== Exocyst complex component 8 (EXOC8), Sus scrofa ==

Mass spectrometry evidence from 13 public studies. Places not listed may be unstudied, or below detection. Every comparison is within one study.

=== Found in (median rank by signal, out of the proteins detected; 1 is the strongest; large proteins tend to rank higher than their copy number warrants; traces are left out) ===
stomach fundus	rank 1000 of 2400 (1 study)
pancreatic ductal organoids	rank 2000 of 8300 (1 study)
caudate nucleus	rank 1700 of 5100 (1 study)
cerebral cortex	rank 1600 of 4600 (1 study)
anterior pituitary cells	rank 1900 of 6400 (1 study)
endometrium	rank 2000 of 5100 (1 study)
liver	rank 2600 of 5600 (1 study)
lung	rank 2500 of 4600 (1 study)
pituitary gland	rank 3100 of 6400 (1 study)
kidney	rank 2300 of 3300 (1 study)
pancreas	rank 3400 of 6500 (2 studies, 2700 to 4100)
longissimus dorsi muscle	rank 3200 of 5100 (1 study)
lung	rank 3800 of 6100 (1 study)

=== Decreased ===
6 months vs 0 months old, large-body Lijiang pigs [longissimus dorsi muscle of large-body Lijiang pigs]: 1.7× (n=3)